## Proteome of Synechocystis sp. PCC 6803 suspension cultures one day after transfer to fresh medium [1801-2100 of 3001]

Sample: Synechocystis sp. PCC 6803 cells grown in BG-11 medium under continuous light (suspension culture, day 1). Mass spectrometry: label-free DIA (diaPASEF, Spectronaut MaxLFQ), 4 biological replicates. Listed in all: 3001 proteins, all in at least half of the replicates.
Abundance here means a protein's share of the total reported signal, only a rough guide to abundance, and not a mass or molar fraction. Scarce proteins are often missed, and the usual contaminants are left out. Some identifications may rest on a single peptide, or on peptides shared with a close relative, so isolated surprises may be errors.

symbol	name	share (ppm)
ssl3383	Ssl3383 protein	44
slr6042	Slr6042 protein	44
sll1624	Regulatory components of sensory transduction system	44
lacF	Lactose transport system permease protein LacF	44
nlpD	Lipoprotein NlpD	43
cofH	5-amino-6-(D-ribitylamino)uracil--L-tyrosine 4-hydroxyphenyl transferase	43
slr0351	Slr0351 protein	43
sll1483	Protein sll1483	43
slr6101	Slr6101 protein	43
slr1305	Regulatory components of sensory transduction system	43
sll1766	Uncharacterized protein sll1766	43
slr1692	Slr1692 protein	43
zntC	Periplasmic binding protein component of an ABC type zinc uptake transporter	43
ssl7004	Ssl7004 protein	43
sll8002	Sll8002 protein	43
sll0496	Sll0496 protein	42
slr1094	Slr1094 protein	42
sll0546	Uncharacterized protein sll0546	42
sll1202	Sll1202 protein	42
ispD	2-C-methyl-D-erythritol 4-phosphate cytidylyltransferase	42
slr0953	sucrose-phosphate phosphatase	42
slr1488	ABC transporter	42
slr7096	Slr7096 protein	42
sll0994	Sll0994 protein	42
pxcA	Proton extrusion protein PxcA	42
slr1324	histidine kinase	42
slr1100	Slr1100 protein	42
mnmG	tRNA uridine 5-carboxymethylaminomethyl modification enzyme MnmG	41
sll0183	Sll0183 protein	41
sbcD	Nuclease SbcCD subunit D	41
sll5083	AAA+ ATPase domain-containing protein	41
sll1286	Sll1286 protein	41
chlN	Light-independent protochlorophyllide reductase subunit N	41
slr1771	Slr1771 protein	41
sll1087	Sodium-coupled permease	41
sll0556	Sll0556 protein	41
slr1114	Slr1114 protein	41
slr1230	Universal stress protein Slr1230	41
ssr1765	UPF0150 protein ssr1765	41
smc	Chromosome partition protein Smc	41
sll1736	Sll1736 protein	41
ddh	2-hydroxyaciddehydrogenase	41
sphS	histidine kinase	41
sll1692	Sll1692 protein	40
slr1053	Slr1053 protein	40
slr0354	ABC transporter	40
slr0287	Slr0287 protein	40
sll1971	Sll1971 protein	40
mrcB	Penicillin-binding protein 1B	40
slr1809	Slr1809 protein	40
slr0217	Slr0217 protein	40
sll0384	Sll0384 protein	40
sll1524	Sll1524 protein	40
sll0499	Sll0499 protein	40
sll1687	Sll1687 protein	40
sll1150	Sll1150 protein	40
ama	N-acyl-L-amino acid amidohydrolase	40
slr1515	Slr1515 protein	40
sll1407	Sll1407 protein	39
slr0630	Slr0630 protein	39
slr1384	Slr1384 protein	39
sll1768	OppB in a binding protein-dependent transport system	39
slr7080	CRISPR-associated protein Csx3	39
dacB	Penicillin-binding protein 4	39
sll1512	Uncharacterized HTH-type transcriptional regulator sll1512	39
slr1865	Slr1865 protein	39
slr2103	Slr2103 protein	39
ssl1255	UPF0175 protein ssl1255	39
slr0064	Putative RNA methyltransferase slr0064	39
slr0254	Slr0254 protein	39
slr0325	Slr0325 protein	39
slr1968	Slr1968 protein	39
slr2019	ABC transporter	39
slr0243	Slr0243 protein	39
slr1699	Slr1699 protein	39
sll1730	Sll1730 protein	38
sll1222	Sll1222 protein	38
sll0175	Putative ORF1	38
ssr2554	Ssr2554 protein	38
nadC	Probable nicotinate-nucleotide pyrophosphorylase [carboxylating]	38
recN	DNA repair protein RecN	38
slr0625	Slr0625 protein	38
slr0872	Slr0872 protein	38
xthA	Exodeoxyribonuclease III	38
ssr2422	Thylakoid membrane protein ssr2422	38
slr0303	Slr0303 protein	38
slr0016	Slr0016 protein	38
xerC	Tyrosine recombinase slr0733	38
sll0641	Sll0641 protein	38
slr1420	D-ribulose kinase	38
slr0815	Slr0815 protein	38
ssl2733	Ssl2733 protein	37
slr2060	Slr2060 protein	37
sll1925	Sll1925 protein	37
truA	tRNA pseudouridine synthase A	37
sll5050	Sll5050 protein	37
slr0596	Creatinine amidohydrolase	37
ssl0483	Ssl0483 protein	37
slr1776	High affinity sulfate transporter	37
hoxY	Hydrogenase small subunit	37
slr0207	gluconokinase	37
fecD	Iron(III) dicitrate transport system permease protein FecD	37
sll0146	High-affinity branched-chain amino acid transport protein BraE	37
miaB	tRNA-2-methylthio-N(6)-dimethylallyladenosine synthase	36
sll0498	Sll0498 protein	36
slr2013	Slr2013 protein	36
rbcX	RuBisCO chaperone RbcX	36
sll1329	Monophosphatase	36
sll0914	Sll0914 protein	36
slr0514	Slr0514 protein	36
xylR	Xylose repressor	36
ccsB	Cytochrome c biogenesis protein CcsB	36
slr0458	Slr0458 protein	36
slr0889	Uncharacterized protein slr0889	36
fecB	Iron(III) dicitrate-binding periplasmic protein	36
slr1788	Slr1788 protein	35
rimP	Ribosome maturation factor RimP	35
slr2119	Slr2119 protein	35
sll0703	Sll0703 protein	35
sll0925	Uncharacterized protein sll0925	35
slr1959	Slr1959 protein	35
sll1220	Potential NAD-reducing hydrogenase subunit	35
slr1664	Slr1664 protein	35
slr0728	Slr0728 protein	35
cbiL	S-adenosyl-methionine: precorrin-2 methyltransferase	35
slr7013	Slr7013 protein	35
hflX	GTPase HflX	35
slr0459	Slr0459 protein	35
htrA	Putative serine protease HtrA	35
tsaE	tRNA threonylcarbamoyladenosine biosynthesis protein TsaE	35
sll0932	Sll0932 protein	35
slr0069	Slr0069 protein	35
sps	sucrose-phosphate synthase	35
sll1505	Sll1505 protein	35
ssr1041	Ssr1041 protein	35
sll0094	histidine kinase	35
slr0903	Uncharacterized protein slr0903	35
sll0436	Sll0436 protein	35
ssr1766	Ssr1766 protein	35
rsmI	Ribosomal RNA small subunit methyltransferase I	35
ssr2047	Ssr2047 protein	35
sll0804	Sll0804 protein	34
kdpC	Potassium-transporting ATPase KdpC subunit	34
slr0103	Slr0103 protein	34
slr0245	Uncharacterized protein slr0245	34
slr1950	Cation-transporting ATPase E1-E2 ATPase	34
sll1516	Sll1516 protein	34
glcE	Glycolate oxidase subunit GlcE	34
chlG	Chlorophyll a synthase	34
sll1365	Sll1365 protein	34
tgt	Queuine tRNA-ribosyltransferase	34
hypE	Hydrogenase expression/formation protein HypE	34
yefA	GDP-mannose 4,6-dehydratase	34
slr1032	Slr1032 protein	34
sll1764	Sll1764 protein	34
slr1563	Probable ketoamine kinase slr1563	34
sll1236	Sll1236 protein	34
crtO	Pyridine nucleotide-disulfide oxidoreductase domain-containing protein 2	34
sll0911	Sll0911 protein	33
sll1630	Sll1630 protein	33
hypB	Hydrogenase maturation factor HypB	33
sppA	Protease 4	33
slr0061	Slr0061 protein	33
slr5124	Slr5124 protein	33
sll7043	Uncharacterized protein	33
slr2052	Slr2052 protein	33
sll7063	CRISPR type III-associated protein domain-containing protein	33
sll0242	Sll0242 protein	33
slr1748	Slr1748 protein	33
sll0855	Sll0855 protein	33
sll0744	Sll0744 protein	33
ureD	Urease accessory protein UreD	33
slr1396	Slr1396 protein	33
sll0192	Sll0192 protein	33
prmC	Release factor glutamine methyltransferase	32
slr2101	Slr2101 protein	32
sll6017	Sll6017 protein	32
slr0771	Slr0771 protein	32
slr0060	Slr0060 protein	32
recG	ATP-dependent DNA helicase RecG	32
sll7030	Sll7030 protein	32
ubiX	Flavin prenyltransferase UbiX	32
csgA	Cell-cell signaling protein, C-factor	32
sll1504	Sll1504 protein	32
ruvA	Holliday junction branch migration complex subunit RuvA	32
sll2006	Sll2006 protein	32
pxcL	PxcA-like protein	32
sll1509	Ycf20-like protein	32
dnaB	Replicative DNA helicase DnaB	32
plsY	Glycerol-3-phosphate acyltransferase	32
sll1473	Sll1473 protein	32
sll0586	Sll0586 protein	32
slr1189	Slr1189 protein	31
mtnP	S-methyl-5'-thioadenosine phosphorylase	31
slr0829	Slr0829 protein	31
slr0482	Slr0482 protein	31
sll0142	Cation or drug efflux system protein	31
ssr1562	Ssr1562 protein	31
ssr3000	Ssr3000 protein	31
slr0960	Slr0960 protein	31
sll0088	Sll0088 protein	31
slr1657	PleD gene product	31
sll1084	Sll1084 protein	31
sll1247	Uncharacterized protein sll1247	31
sll7078	WYL domain-containing protein	31
pstB1	Phosphate import ATP-binding protein PstB 1	31
slr7099	Uncharacterized protein	31
act	Acetyltransferase	31
sll2013	Sll2013 protein	31
gmhA	Phosphoheptose isomerase	31
slr1914	Slr1914 protein	30
slr0544	ABC transporter	30
spkD	Serine/threonine-protein kinase D	30
sll1652	Sll1652 protein	30
slr1052	Slr1052 protein	30
slr8022	Slr8022 protein	30
slr1394	Slr1394 protein	30
sll1915	Sll1915 protein	30
sll0178	Sll0178 protein	30
rfbW	Mannosyl transferase	30
slr0699	Slr0699 protein	30
slr1687	Slr1687 protein	30
sll1634	Sll1634 protein	30
sll0740	Sll0740 protein	30
slr1778	Slr1778 protein	30
ssr2333	Ssr2333 protein	30
slr1287	Slr1287 protein	30
sll1372	Sll1372 protein	30
lacG	Lactose transport system permease protein LacG	30
slr0593	cAMP protein kinase regulatory chain	30
slr0407	Slr0407 protein	30
nhaS2	Na(+)/H(+) antiporter NhaS2	30
slr1661	Slr1661 protein	30
slr5118	Slr5118 protein	30
ndhD	NADH dehydrogenase subunit 4	29
slr1673	Uncharacterized tRNA/rRNA methyltransferase slr1673	29
sll0263	Sll0263 protein	29
moaA	GTP 3',8-cyclase	29
sll1429	Sll1429 protein	29
sll1396	Sll1396 protein	29
slr1474	Slr1474 protein	29
sll1573	Sll1573 protein	29
sll1124	histidine kinase	29
ssr1256	Ssr1256 protein	29
sll0253	Sll0253 protein	29
slr0238	Slr0238 protein	29
slr1807	Slr1807 protein	29
glcF	Glycolate oxidase iron-sulfur subunit	29
ssl2138	Ssl2138 protein	29
sll0485	NarL subfamily	29
sll6060	Sll6060 protein	29
slr0222	histidine kinase	29
desD	sn-1 linoleoyl-lipid 6-desaturase	29
sll0484	ABC transporter	29
slr1383	Slr1383 protein	29
nrtB	Nitrate import permease protein NrtB	29
slr0870	Slr0870 protein	29
sll1677	Spore maturation protein B	29
slr1760	Regulatory components of sensory transduction system	29
miaA	tRNA dimethylallyltransferase	28
slr1450	Slr1450 protein	28
sll1601	Sll1601 protein	28
slr1413	Slr1413 protein	28
slr0445	Slr0445 protein	28
sll0284	Sll0284 protein	28
slr1232	Slr1232 protein	28
slr5023	Slr5023 protein	28
slr0112	Slr0112 protein	28
slr0318	Slr0318 protein	28
ssl8003	Uncharacterized protein	28
slr1464	UPF0026 protein slr1464	28
sll1946	Sll1946 protein	28
sll1752	Sll1752 protein	28
ribC	Riboflavin synthase	28
sll1274	Sll1274 protein	28
phaP	Phasin PhaP	28
sll8012	Transcriptional regulator	28
sll7033	Sll7033 protein	28
slr1752	Slr1752 protein	28
sll1660	Sll1660 protein	28
slr5111	Uncharacterized protein	28
sll0888	Sll0888 protein	28
slr0582	Slr0582 protein	27
sll1691	Sll1691 protein	27
slr1376	Slr1376 protein	27
sll0790	histidine kinase	27
sll1939	Sll1939 protein	27
slr1495	Slr1495 protein	27
sll1263	Uncharacterized transporter sll1263	27
slr0300	Slr0300 protein	27
slr0363	Slr0363 protein	27
slr1206	Slr1206 protein	27
slr6108	Slr6108 protein	27
pta	Phosphate acetyltransferase	27
slr1584	OmpR subfamily	27
slr0682	Histidinol dehydrogenase homolog	27
glmM	Phosphoglucosamine mutase	27
sll0063	Putative transport protein sll0063	27
sll0909	Sll0909 protein	27
dnaX	DNA polymerase III subunit	27